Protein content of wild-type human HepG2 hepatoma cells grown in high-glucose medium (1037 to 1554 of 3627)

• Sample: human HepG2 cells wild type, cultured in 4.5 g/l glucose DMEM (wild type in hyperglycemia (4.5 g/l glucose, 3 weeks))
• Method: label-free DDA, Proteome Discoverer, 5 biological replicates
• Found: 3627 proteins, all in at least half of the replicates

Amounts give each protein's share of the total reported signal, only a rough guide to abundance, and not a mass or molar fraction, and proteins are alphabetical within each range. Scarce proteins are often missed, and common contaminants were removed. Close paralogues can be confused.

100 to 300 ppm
• Activator of 90 kDa heat shock protein ATPase homolog 1 (AHSA1)
• A-kinase anchor protein 1, mitochondrial (AKAP1)
• Tether containing UBX domain for GLUT4 (ASPSCR1)
• V-type proton ATPase subunit E 1 (ATP6V1E1)
• NADH dehydrogenase [ubiquinone] 1 subunit C2 (NDUFC2)
• Ethanolamine-phosphate cytidylyltransferase (PCYT2)
• Programmed cell death 6-interacting protein (PDCD6IP)
• Spliceosome associated factor 3, U4/U6 recycling protein (SART3)
• Transducin beta-like protein 2 (TBL2)

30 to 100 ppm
• Protein AATF (AATF)
• ATP-binding cassette sub-family D member 3 (ABCD3)
• ATP-binding cassette sub-family E member 1 (ABCE1)
• 3-ketoacyl-CoA thiolase, peroxisomal (ACAA1)
• Acetyl-CoA carboxylase 1 (ACACA)
• Short-chain specific acyl-CoA dehydrogenase, mitochondrial (ACADS)
• Golgi resident protein GCP60 (ACBD3)
• Cytoplasmic aconitate hydratase (ACO1)
• Acyl-coenzyme A thioesterase 9, mitochondrial (ACOT9)
• Medium-chain acyl-CoA ligase ACSF2, mitochondrial (ACSF2)
• Acetyl-coenzyme A synthetase 2-like, mitochondrial (ACSS1)
• Actin, cytoplasmic 2 (ACTG1)
• Actin-like protein 6A (ACTL6A)
• Alpha-centractin (ACTR1A)
• Actin-related protein 3 (ACTR3)
• Alpha-adducin (ADD1)
• Gamma-adducin (ADD3)
• All-trans-retinol dehydrogenase [NAD(+)] ADH4 (ADH4)
• Adenylosuccinate lyase (ADSL)
• Agrin (AGRN)
• Angiotensinogen (AGT)
• Aminoacyl tRNA synthase complex-interacting multifunctional protein 2 (AIMP2)
• Aflatoxin B1 aldehyde reductase member 2 (AKR7A2)
• Aldehyde dehydrogenase family 16 member A1 (ALDH16A1)
• Annexin A11 (ANXA11)
• AP-1 complex subunit beta-1 (AP1B1)
• AP-1 complex subunit mu-1 (AP1M1)
• AP-2 complex subunit alpha-2 (AP2A2)
• AP-2 complex subunit beta (AP2B1)
• Acylamino-acid-releasing enzyme (APEH)
• AT-rich interactive domain-containing protein 1A (ARID1A)
• Actin-related protein 2/3 complex subunit 1B (ARPC1B)
• Argininosuccinate lyase (ASL)
• ATPase family AAA domain-containing protein 3B (ATAD3B)
• Atlastin-2 (ATL2)
• ATP synthase F(0) complex subunit f, mitochondrial (ATP5MF)
• Ataxin-10 (ATXN10)
• Methylglutaconyl-CoA hydratase, mitochondrial (AUH)
• BAG family molecular chaperone regulator 2 (BAG2)
• Large proline-rich protein BAG6 (BAG6)
• 2-oxoisovalerate dehydrogenase subunit alpha, mitochondrial (BCKDHA)
• Biliverdin reductase A (BLVRA)
• BolA-like protein 2 (BOLA2)
• Bromodomain-containing protein 4 (BRD4)
• Transcription factor BTF3 (BTF3)
• Uncharacterized protein C2orf72 (C2orf72)
• Calcium/calmodulin-dependent protein kinase type II subunit delta (CAMK2D)
• Calmodulin-regulated spectrin-associated protein 3 (CAMSAP3)
• Cullin-associated NEDD8-dissociated protein 1 (CAND1)
• F-actin-capping protein subunit alpha-2 (CAPZA2)
• Calcium-regulated heat-stable protein 1 (CARHSP1)
• Probable cysteine--tRNA ligase, mitochondrial (CARS2)
• Carbonyl reductase [NADPH] 1 (CBR1)
• Cystathionine beta-synthase-like protein (CBS)
• Mitochondrial potassium channel (CCDC51)
• T-complex protein 1 subunit zeta-2 (CCT6B)
• CD2-associated protein (CD2AP)
• Cadherin-2 (CDH2)
• Cyclin-dependent kinase 11B (CDK11B)
• Cyclin-dependent kinase 12 (CDK12)
• CCAAT/enhancer-binding protein zeta (CEBPZ)
• Centromere protein V (CENPV)
• Cofilin-2 (CFL2)
• MICOS complex subunit MIC25 (CHCHD6)
• Calcium homeostasis endoplasmic reticulum protein (CHERP)
• Anamorsin (CIAPIN1)
• CDGSH iron-sulfur domain-containing protein 1 (CISD1)
• Chloride intracellular channel protein 4 (CLIC4)
• Clathrin interactor 1 (CLINT1)
• Clathrin light chain A (CLTA)
• Clusterin (CLU)
• Calponin-3 (CNN3)
• Collagen alpha-1(XVIII) chain (COL18A1)
• Coatomer subunit epsilon (COPE)
• Coatomer subunit zeta-1 (COPZ1)
• Cytochrome c oxidase assembly protein COX20, mitochondrial (COX20)
• Cleavage and polyadenylation specificity factor subunit 1 (CPSF1)
• Cleavage and polyadenylation specificity factor subunit 2 (CPSF2)
• Cleavage and polyadenylation specificity factor subunit 7 (CPSF7)
• Carnitine O-palmitoyltransferase 2, mitochondrial (CPT2)
• Carnitine O-acetyltransferase (CRAT)
• Crk-like protein (CRKL)
• Casein kinase II subunit beta (CSNK2B)
• Beta-catenin-like protein 1 (CTNNBL1)
• CTP synthase 1 (CTPS1)
• Lysosomal protective protein (CTSA)
• Dipeptidyl peptidase 1 (CTSC)
• Coxsackievirus and adenovirus receptor (CXADR)
• Cytoplasmic FMR1-interacting protein 1 (CYFIP1)
• Lanosterol 14-alpha demethylase (CYP51A1)
• Disabled homolog 2-interacting protein (DAB2IP)
• Dolichyl-diphosphooligosaccharide--protein glycosyltransferase subunit DAD1 (DAD1)
• Dystroglycan 1 (DAG1)
• Small ribosomal subunit protein mS29 (DAP3)
• Aspartate--tRNA ligase, mitochondrial (DARS2)
• Acyl-CoA-binding protein (DBI)
• Drebrin-like protein (DBNL)
• Dynactin subunit 2 (DCTN2)
• Protein DDI1 homolog 2 (DDI2)
• D-dopachrome decarboxylase (DDT)
• ATP-dependent RNA helicase DDX18 (DDX18)
• ATP-dependent RNA helicase DDX19A (DDX19A)
• Probable ATP-dependent RNA helicase DDX23 (DDX23)
• Peroxisomal 2,4-dienoyl-CoA reductase [(3E)-enoyl-CoA-producing] (DECR2)
• Delta(24)-sterol reductase (DHCR24)
• ATP-dependent RNA helicase DHX30 (DHX30)
• Diablo IAP-binding mitochondrial protein (DIABLO)
• H/ACA ribonucleoprotein complex subunit DKC1 (DKC1)
• DnaJ homolog subfamily A member 1 (DNAJA1)
• DnaJ homolog subfamily A member 2 (DNAJA2)
• DnaJ homolog subfamily A member 3, mitochondrial (DNAJA3)
• DnaJ homolog subfamily C member 10 (DNAJC10)
• DnaJ homolog subfamily C member 11 (DNAJC11)
• Dynamin-2 (DNM2)
• Developmentally-regulated GTP-binding protein 1 (DRG1)
• Thymidylate kinase (DTYMK)
• Dual specificity protein phosphatase 9 (DUSP9)
• Deoxyuridine 5'-triphosphate nucleotidohydrolase, mitochondrial (DUT)
• Cytoplasmic dynein 1 intermediate chain 2 (DYNC1I2)
• Dynein light chain roadblock-type 1 (DYNLRB1)
• Nondiscriminating glutamyl-tRNA synthetase EARS2, mitochondrial (EARS2)
• 3-beta-hydroxysteroid-Delta(8),Delta(7)-isomerase (EBP)
• Ethylmalonyl-CoA decarboxylase (ECHDC1)
• Eukaryotic translation elongation factor 1 epsilon-1 (EEF1E1)
• EH domain-binding protein 1 (EHBP1)
• EH domain-containing protein 1 (EHD1)
• Eukaryotic translation initiation factor 1 (EIF1)
• Eukaryotic translation initiation factor 2 subunit 2 (EIF2S2)
• Eukaryotic translation initiation factor 3 subunit D (EIF3D)
• Eukaryotic translation initiation factor 3 subunit E (EIF3E)
• Eukaryotic translation initiation factor 3 subunit G (EIF3G)
• Eukaryotic translation initiation factor 3 subunit H (EIF3H)
• Eukaryotic translation initiation factor 3 subunit J (EIF3J)
• Eukaryotic initiation factor 4A-II (EIF4A2)
• Eukaryotic translation initiation factor 5 (EIF5)
• ER membrane protein complex subunit 1 (EMC1)
• Endoplasmic reticulum membrane protein complex subunit 7 (EMC7)
• Enolase-phosphatase E1 (ENOPH1)
• Ectonucleotide pyrophosphatase/phosphodiesterase family member 1 (ENPP1)
• Protein 4.1 (EPB41)
• Mammalian ependymin-related protein 1 (EPDR1)
• Epidermal growth factor receptor substrate 15-like 1 (EPS15L1)
• Erlin-1 (ERLIN1)
• Endoplasmic reticulum metallopeptidase 1 (ERMP1)
• ERO1-like protein alpha (ERO1A)
• ESF1 homolog (ESF1)
• Eukaryotic peptide chain release factor subunit 1 (ETF1)
• Persulfide dioxygenase ETHE1, mitochondrial (ETHE1)
• Exosome complex component 10 (EXOSC10)
• Exosome complex component RRP40 (EXOSC3)
• Exosome complex component MTR3 (EXOSC6)
• Junctional adhesion molecule A (F11R)
• Fumarylacetoacetase (FAH)
• Oxaloacetate tautomerase FAHD1, mitochondrial (FAHD1)
• Protein FAM162A (FAM162A)
• Protein FAM98B (FAM98B)
• FERM, ARHGEF and pleckstrin domain-containing protein 1 (FARP1)
• Squalene synthase (FDFT1)
• Flap endonuclease 1 (FEN1)
• Peptidyl-prolyl cis-trans isomerase FKBP10 (FKBP10)
• Peptidyl-prolyl cis-trans isomerase FKBP2 (FKBP2)
• Peptidyl-prolyl cis-trans isomerase FKBP4 (FKBP4)
• Fructosamine-3-kinase (FN3K)
• Formimidoyltransferase-cyclodeaminase (FTCD)
• Ferritin heavy chain (FTH1)
• RNA-binding protein FXR1 (FXR1)
• Ras GTPase-activating protein-binding protein 2 (G3BP2)
• Transcriptional repressor p66-alpha (GATAD2A)
• Glutaryl-CoA dehydrogenase, mitochondrial (GCDH)
• Glycine cleavage system H protein, mitochondrial (GCSH)
• Growth/differentiation factor 15 (GDF15)
• Elongation factor G, mitochondrial (GFM1)
• Vitamin K-dependent gamma-carboxylase (GGCX)
• Gamma-glutamyl hydrolase (GGH)
• Beta-galactosidase (GLB1)
• Glutaredoxin-3 (GLRX3)
• Glutaredoxin-related protein 5, mitochondrial (GLRX5)
• Glutamine synthetase (GLUL)
• Guanine nucleotide-binding protein G(s) subunit alpha isoforms XLas (GNAS)
• Guanine nucleotide-binding protein G(I)/G(S)/G(T) subunit beta-1 (GNB1)
• Golgin subfamily A member 2 (GOLGA2)
• Gephyrin (GPHN)
• Glutathione S-transferase A2 (GSTA2)
• General transcription factor IIF subunit 1 (GTF2F1)
• Histone H1.10 (H1-10)
• Histone H2AX (H2AX)
• Very-long-chain (3R)-3-hydroxyacyl-CoA dehydratase 2 (HACD2)
• Very-long-chain (3R)-3-hydroxyacyl-CoA dehydratase 3 (HACD3)
• Hydroxyacylglutathione hydrolase, mitochondrial (HAGH)
• Histidine--tRNA ligase, cytoplasmic (HARS1)
• Hepatoma-derived growth factor-related protein 2 (HDGFL2)
• HEAT repeat-containing protein 1 (HEATR1)
• HLA class I histocompatibility antigen, C alpha chain (HLA-C)
• Signal peptide peptidase (HM13)
• High mobility group nucleosome-binding domain-containing protein 4 (HMGN4)
• Heterochromatin protein 1-binding protein 3 (HP1BP3)
• GTPase HRas (HRAS)
• Estradiol 17-beta-dehydrogenase 11 (HSD17B11)
• Heat shock protein 105 kDa (HSPH1)
• Serine protease HTRA2, mitochondrial (HTRA2)
• Iron-sulfur cluster assembly factor IBA57, mitochondrial (IBA57)
• Isocitrate dehydrogenase [NAD] subunit beta, mitochondrial (IDH3B)
• Protein Red (IK)
• Integrin-linked kinase-associated serine/threonine phosphatase 2C (ILKAP)
• 2-hydroxyacyl-CoA lyase 2 (ILVBL)
• U3 small nucleolar ribonucleoprotein protein IMP4 (IMP4)
• Importin-5 (IPO5)
• Interferon regulatory factor 2-binding protein 2 (IRF2BP2)
• Isochorismatase domain-containing protein 1 (ISOC1)
• IST1 homolog (IST1)
• Integrin alpha-6 (ITGA6)
• Inosine triphosphate pyrophosphatase (ITPA)
• Lysine-specific histone demethylase 1A (KDM1A)
• Uncharacterized protein KIAA2013 (KIAA2013)
• Kinesin light chain 4 (KLC4)
• Importin subunit alpha-1 (KPNA2)
• Kynurenine--oxoglutarate transaminase 3 (KYAT3)
• Laminin subunit beta-1 (LAMB1)
• Laminin subunit gamma-1 (LAMC1)
• La-related protein 1 (LARP1)
• Leucine--tRNA ligase, mitochondrial (LARS2)
• LEM domain-containing protein 2 (LEMD2)
• Galectin-3-binding protein (LGALS3BP)
• LIM domain and actin-binding protein 1 (LIMA1)
• Prolow-density lipoprotein receptor-related protein 1 (LRP1)
• Protein LSM12 (LSM12)
• U6 snRNA-associated Sm-like protein LSm3 (LSM3)
• Lanosterol synthase (LSS)
• Putative RNA-binding protein Luc7-like 2 (LUC7L2)
• Lysozyme C (LYZ)
• Core histone macro-H2A.2 (MACROH2A2)
• Protein mago nashi homolog (MAGOH)
• Dolichyl-diphosphooligosaccharide--protein glycosyltransferase subunit MAGT1 (MAGT1)
• Amine oxidase [flavin-containing] A (MAOA)
• Mitogen-activated protein kinase kinase kinase kinase 4 (MAP4K4)
• Mitogen-activated protein kinase 3 (MAPK3)
• DNA replication licensing factor MCM3 (MCM3)
• DNA replication licensing factor MCM4 (MCM4)
• DNA replication licensing factor MCM6 (MCM6)
• NAD-dependent malic enzyme, mitochondrial (ME2)
• LRP chaperone MESD (MESD)
• Microfibrillar-associated protein 1 (MFAP1)
• Alpha-1,3-mannosyl-glycoprotein 2-beta-N-acetylglucosaminyltransferase (MGAT1)
• Mitochondrial genome maintenance exonuclease 1 (MGME1)
• Microsomal glutathione S-transferase 2 (MGST2)
• Protein MIX23 (MIX23)
• MORC family CW-type zinc finger protein 1 (MORC1)
• Mannose-P-dolichol utilization defect 1 protein (MPDU1)
• U3 small nucleolar ribonucleoprotein protein MPP10 (MPHOSPH10)
• Double-strand break repair protein MRE11 (MRE11)
• Large ribosomal subunit protein uL1m (MRPL1)
• Large ribosomal subunit protein uL11m (MRPL11)
• Large ribosomal subunit protein uL14m (MRPL14)
• Large ribosomal subunit protein uL16m (MRPL16)
• Large ribosomal subunit protein bL17m (MRPL17)
• Large ribosomal subunit protein uL2m (MRPL2)
• Large ribosomal subunit protein uL23m (MRPL23)
• Large ribosomal subunit protein uL24m (MRPL24)
• Large ribosomal subunit protein mL37 (MRPL37)
• Large ribosomal subunit protein mL44 (MRPL44)
• Large ribosomal subunit protein mL46 (MRPL46)
• Large ribosomal subunit protein mL65 (MRPS30)
• Small ribosomal subunit protein mS31 (MRPS31)
• Small ribosomal subunit protein mS35 (MRPS35)
• Small ribosomal subunit protein uS7m (MRPS7)
• 5-formyltetrahydrofolate cyclo-ligase (MTHFS)
• Myotrophin (MTPN)
• Diphosphomevalonate decarboxylase (MVD)
• Myosin regulatory light chain 12B (MYL12B)
• Nicotinamide phosphoribosyltransferase (NAMPT)
• Alpha-soluble NSF attachment protein (NAPA)
• RNA cytidine acetyltransferase (NAT10)
• Nuclear receptor coactivator 5 (NCOA5)
• Nicastrin (NCSTN)
• Protein NDRG1 (NDRG1)
• NADH dehydrogenase [ubiquinone] 1 alpha subcomplex subunit 7 (NDUFA7)
• NADH dehydrogenase [ubiquinone] 1 alpha subcomplex subunit 8 (NDUFA8)
• Protein arginine methyltransferase NDUFAF7, mitochondrial (NDUFAF7)
• NADH dehydrogenase [ubiquinone] 1 beta subcomplex subunit 11, mitochondrial (NDUFB11)
• NADH dehydrogenase [ubiquinone] 1 beta subcomplex subunit 3 (NDUFB3)
• NADH dehydrogenase [ubiquinone] 1 beta subcomplex subunit 4 (NDUFB4)
• NADH dehydrogenase [ubiquinone] 1 beta subcomplex subunit 6 (NDUFB6)
• NADH dehydrogenase [ubiquinone] 1 beta subcomplex subunit 8, mitochondrial (NDUFB8)
• NADH dehydrogenase [ubiquinone] 1 beta subcomplex subunit 9 (NDUFB9)
• NADH dehydrogenase [ubiquinone] iron-sulfur protein 7, mitochondrial (NDUFS7)
• Protein NipSnap homolog 2 (NIPSNAP2)
• Glycylpeptide N-tetradecanoyltransferase 1 (NMT1)
• Nucleolar protein 6 (NOL6)
• U3 small nucleolar RNA-associated protein NOL7 (NOL7)
• Nucleolar protein 16 (NOP16)
• Nucleolar protein 9 (NOP9)
• Nucleoplasmin-3 (NPM3)
• Sterol-4-alpha-carboxylate 3-dehydrogenase, decarboxylating (NSDHL)
• 5'-nucleotidase (NT5E)
• Iron-sulfur cluster transfer protein NUBPL (NUBPL)
• Nuclear ubiquitous casein and cyclin-dependent kinase substrate 1 (NUCKS1)
• ADP-sugar pyrophosphatase (NUDT5)
• Nuclear pore complex protein Nup107 (NUP107)
• Nuclear pore complex protein Nup133 (NUP133)
• Nuclear pore complex protein Nup155 (NUP155)
• Nucleoporin NUP188 (NUP188)
• Nucleoporin NUP35 (NUP35)
• Nuclear pore complex protein Nup50 (NUP50)
• Nuclear pore complex protein Nup88 (NUP88)
• Nuclear RNA export factor 1 (NXF1)
• Dynamin-like GTPase OPA1, mitochondrial (OPA1)
• Platelet-activating factor acetylhydrolase IB subunit alpha1 (PAFAH1B3)
• Partitioning defective 6 homolog beta (PARD6B)
• PRKC apoptosis WT1 regulator protein (PAWR)
• Protein PBDC1 (PBDC1)
• Pterin-4-alpha-carbinolamine dehydratase (PCBD1)
• Propionyl-CoA carboxylase alpha chain, mitochondrial (PCCA)
• Protein-L-isoaspartate(D-aspartate) O-methyltransferase (PCMT1)
• Prenylcysteine oxidase 1 (PCYOX1)
• 28 kDa heat- and acid-stable phosphoprotein (PDAP1)
• Protein RRP5 homolog (PDCD11)
• Programmed cell death protein 6 (PDCD6)
• Myomegalin (PDE4DIP)
• PDZ and LIM domain protein 5 (PDLIM5)
• Pyridoxal kinase (PDXK)
• Proline-, glutamic acid- and leucine-rich protein 1 (PELP1)
• Xaa-Pro dipeptidase (PEPD)
• Pescadillo homolog (PES1)
• Phosphoribosylformylglycinamidine synthase (PFAS)
• 6-phosphogluconolactonase (PGLS)
• PHD finger-like domain-containing protein 5A (PHF5A)
• 14 kDa phosphohistidine phosphatase (PHPT1)
• Phosphatidylinositol-binding clathrin assembly protein (PICALM)
• Phosphatidylinositol 5-phosphate 4-kinase type-2 alpha (PIP4K2A)
• Peroxisomal sarcosine oxidase (PIPOX)
• Presequence protease, mitochondrial (PITRM1)
• Plakophilin-2 (PKP2)
• Procollagen-lysine,2-oxoglutarate 5-dioxygenase 1 (PLOD1)
• Procollagen-lysine,2-oxoglutarate 5-dioxygenase 2 (PLOD2)
• Multifunctional procollagen lysine hydroxylase and glycosyltransferase LH3 (PLOD3)
• Pleiotropic regulator 1 (PLRG1)
• Plastin-3 (PLS3)
• GDP-fucose protein O-fucosyltransferase 1 (POFUT1)
• Polymerase delta-interacting protein 2 (POLDIP2)
• DNA-directed RNA polymerase II subunit RPB2 (POLR2B)
• DNA-directed RNA polymerases I, II, and III subunit RPABC1 (POLR2E)
• DNA-directed RNA polymerase, mitochondrial (POLRMT)
• Protein phosphatase 1 regulatory subunit 12A (PPP1R12A)
• Palmitoyl-protein thioesterase 1 (PPT1)
• cAMP-dependent protein kinase type I-alpha regulatory subunit (PRKAR1A)
• Protein kinase C alpha type (PRKCA)
• U4/U6 small nuclear ribonucleoprotein Prp3 (PRPF3)
• Protein PRRC2A (PRRC2A)
• Peroxiredoxin-like 2A (PRXL2A)
• Proteasome subunit alpha type-2 (PSMA2)
• Proteasome subunit alpha type-3 (PSMA3)
• Proteasome subunit beta type-1 (PSMB1)
• Proteasome subunit beta type-2 (PSMB2)
• Proteasome subunit beta type-5 (PSMB5)
• 26S proteasome regulatory subunit 8 (PSMC5)
• 26S proteasome non-ATPase regulatory subunit 12 (PSMD12)
• 26S proteasome non-ATPase regulatory subunit 14 (PSMD14)
• 26S proteasome non-ATPase regulatory subunit 3 (PSMD3)
• 26S proteasome non-ATPase regulatory subunit 4 (PSMD4)
• 26S proteasome non-ATPase regulatory subunit 6 (PSMD6)
• 26S proteasome non-ATPase regulatory subunit 7 (PSMD7)
• 26S proteasome non-ATPase regulatory subunit 8 (PSMD8)
• Proteasome activator complex subunit 3 (PSME3)
• Inactive tyrosine-protein kinase 7 (PTK7)
• Pseudouridylate synthase 1 homolog (PUS1)
• Ras-related protein Rab-10 (RAB10)
• Ras-related protein Rab-18 (RAB18)
• Ras-related protein Rab-2A (RAB2A)
• Ras-related protein Rab-8A (RAB8A)
• UV excision repair protein RAD23 homolog B (RAD23B)
• DNA repair protein RAD50 (RAD50)
• Ras-related protein Ral-B (RALB)
• Ran-binding protein 3 (RANBP3)
• Ribonucleoprotein PTB-binding 1 (RAVER1)
• RNA-binding protein 10 (RBM10)
• RNA-binding protein 15 (RBM15)
• Splicing factor 45 (RBM17)
• RNA-binding protein 3 (RBM3)
• RNA-binding protein 6 (RBM6)
• Retinol dehydrogenase 14 (RDH14)
• Receptor expression-enhancing protein 5 (REEP5)
• Protein RER1 (RER1)
• All-trans-retinol 13,14-reductase (RETSAT)
• Transforming protein RhoA (RHOA)
• Mitochondrial Rho GTPase 2 (RHOT2)
• 2-iminobutanoate/2-iminopropanoate deaminase (RIDA)
• Ribosomal oxygenase 1 (RIOX1)
• Regulator of microtubule dynamics protein 3 (RMDN3)
• Ribonuclease T2 (RNASET2)
• Rho-associated protein kinase 2 (ROCK2)
• Large ribosomal subunit protein eL24 (RPL24)
• Large ribosomal subunit protein eL28 (RPL28)
• Large ribosomal subunit protein uL29 (RPL35)
• Large ribosomal subunit protein eL33 (RPL35A)
• Large ribosomal subunit protein eL38 (RPL38)
• Large ribosomal subunit protein uL6 (RPL9)
• Small ribosomal subunit protein eS26 (RPS26)
• Small ribosomal subunit protein uS14 (RPS29)
• Ribosome biogenesis regulatory protein homolog (RRS1)
• Protein S100-P (S100P)
• SUMO-activating enzyme subunit 1 (SAE1)
• Histone deacetylase complex subunit SAP18 (SAP18)
• Serine--tRNA ligase, cytoplasmic (SARS1)
• Secretory carrier-associated membrane protein 3 (SCAMP3)
• Secretory carrier-associated membrane protein 4 (SCAMP4)
• Stromal cell-derived factor 2-like protein 1 (SDF2L1)
• Protein transport protein Sec16A (SEC16A)
• Protein transport protein Sec23B (SEC23B)
• SEC23-interacting protein (SEC23IP)
• Protein transport protein Sec24C (SEC24C)
• Translocation protein SEC63 homolog (SEC63)
• Septin-2 (SEPTIN2)
• Septin-7 (SEPTIN7)
• SERPINE1 mRNA-binding protein 1 (SERBP1)
• Alpha-1-antichymotrypsin (SERPINA3)
• Splicing factor 3A subunit 2 (SF3A2)
• Splicing factor 3B subunit 4 (SF3B4)
• Splicing factor 3B subunit 6 (SF3B6)
• Vesicle transport protein SFT2C (SFT2D3)
• Sideroflexin-2 (SFXN2)
• N-sulphoglucosamine sulphohydrolase (SGSH)
• Small glutamine-rich tetratricopeptide repeat-containing protein alpha (SGTA)
• Endophilin-A2 (SH3GL1)
• Monocarboxylate transporter 4 (SLC16A3)
• Mitochondrial carnitine/acylcarnitine carrier protein (SLC25A20)
• Mitochondrial glutamate carrier 1 (SLC25A22)
• Zinc transporter SLC39A7 (SLC39A7)
• SAFB-like transcription modulator (SLTM)
• SWI/SNF-related matrix-associated actin-dependent regulator of chromatin subfamily E member 1 (SMARCE1)
• Structural maintenance of chromosomes protein 1A (SMC1A)
• Small nuclear ribonucleoprotein Sm D3 (SNRPD3)
• Small nuclear ribonucleoprotein F (SNRPF)
• Sorting nexin-2 (SNX2)
• Sorting nexin-3 (SNX3)
• Sorting nexin-5 (SNX5)
• Sorbin and SH3 domain-containing protein 2 (SORBS2)
• SPATS2-like protein (SPATS2L)
• Signal peptidase complex subunit 2 (SPCS2)
• Sepiapterin reductase (SPR)
• Signal recognition particle subunit SRP68 (SRP68)
• Signal recognition particle subunit SRP72 (SRP72)
• Signal recognition particle receptor subunit alpha (SRPRA)
• Serine/arginine-rich splicing factor 11 (SRSF11)
• Serine/arginine-rich splicing factor 5 (SRSF5)
• Translocon-associated protein subunit gamma (SSR3)
• Beta-galactoside alpha-2,6-sialyltransferase 1 (ST6GAL1)
• Stromal interaction molecule 1 (STIM1)
• Dolichyl-diphosphooligosaccharide--protein glycosyltransferase subunit STT3A (STT3A)
• Dolichyl-diphosphooligosaccharide--protein glycosyltransferase subunit STT3B (STT3B)
• Syntaxin-7 (STX7)
• Sulfotransferase 1A4 (SULT1A4)
• SUN domain-containing protein 2 (SUN2)
• Transcription elongation factor SPT5 (SUPT5H)
• Surfeit locus protein 6 (SURF6)
• Symplekin (SYMPK)
• Transcription initiation factor TFIID subunit 9 (TAF9)
• Tubulin-specific chaperone A (TBCA)
• Transducin beta-like protein 3 (TBL3)
• Very-long-chain enoyl-CoA reductase (TECR)
• Transcription factor A, mitochondrial (TFAM)
• THO complex subunit 1 (THOC1)
• Cytotoxic granule associated RNA binding protein TIA1 (TIA1)
• Nucleolysin TIAR (TIAL1)
• Transmembrane 9 superfamily member 4 (TM9SF4)
• Transmembrane protein 214 (TMEM214)
• Transmembrane protein 43 (TMEM43)
• Tropomodulin-3 (TMOD3)
• Thioredoxin-related transmembrane protein 2 (TMX2)
• Transportin-1 (TNPO1)
• Mitochondrial import receptor subunit TOM34 (TOMM34)
• DNA topoisomerase 1 (TOP1)
• Tropomyosin alpha-3 chain (TPM3)
• tRNA (guanine(27)-N(2))-dimethyltransferase (TRMT1L)
• Elongation factor Ts, mitochondrial (TSFM)
• Tubulin beta-2A chain (TUBB2A)
• Thioredoxin-like protein 1 (TXNL1)
• Ubiquitin-conjugating enzyme E2 K (UBE2K)
• Ubiquitin-conjugating enzyme E2 variant 1 (UBE2V1)
• Ubiquitin-conjugating enzyme E2 variant 2 (UBE2V2)
• Ubiquilin-1 (UBQLN1)
• E3 ubiquitin-protein ligase UBR4 (UBR4)
• UBX domain-containing protein 4 (UBXN4)
• Ubiquitin carboxyl-terminal hydrolase isozyme L5 (UCHL5)
• E3 UFM1-protein ligase 1 (UFL1)
• UDP-glucuronosyltransferase 2A3 (UGT2A3)
• Uridine 5'-monophosphate synthase (UMPS)
• Ubiquitin carboxyl-terminal hydrolase 14 (USP14)
• Ubiquitin carboxyl-terminal hydrolase 39 (USP39)
• U3 small nucleolar RNA-associated protein 18 homolog (UTP18)
• Vinculin (VCL)
• Vacuolar protein sorting-associated protein VTA1 homolog (VTA1)
• von Willebrand factor A domain-containing protein 8 (VWA8)
• WD repeat-containing protein 18 (WDR18)
• WD repeat-containing protein 36 (WDR36)
• WD repeat-containing protein 5 (WDR5)
• Wolframin (WFS1)
• Xylulose kinase (XYLB)
• Transcriptional coactivator YAP1 (YAP1)
• Tyrosine--tRNA ligase, mitochondrial (YARS2)
• YLP motif-containing protein 1 (YLPM1)
• 14-3-3 protein gamma (YWHAG)
• Zinc finger CCCH domain-containing protein 14 (ZC3H14)
• Zinc finger CCCH domain-containing protein 18 (ZC3H18)
• Zinc finger CCCH-type antiviral protein 1 (ZC3HAV1)
• Zinc finger CCHC domain-containing protein 3 (ZCCHC3)
• Zinc finger CCHC domain-containing protein 8 (ZCCHC8)
• Zinc finger protein-like 1 (ZFPL1)
• Cytoplasmic 60S subunit biogenesis factor ZNF622 (ZNF622)
• Zyxin (ZYX)